**RHPN2 (Rhophilin Rho GTPase binding protein 2), Chlorocebus sabaeus**

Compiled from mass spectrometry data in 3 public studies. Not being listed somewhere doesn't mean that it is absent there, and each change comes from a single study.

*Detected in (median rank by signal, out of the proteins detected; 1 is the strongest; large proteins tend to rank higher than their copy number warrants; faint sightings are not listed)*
Vero E6 cells [no. 2300 of 6100 (1 study)]
Vero E6 cells (Chlorocebus sabaeus with Severe acute respiratory syndrome coronavirus 2) [no. 2300 of 5300 (2 studies, 2100 to 2600)]
COS-7 cells [no. 5400 of 7900 (1 study)]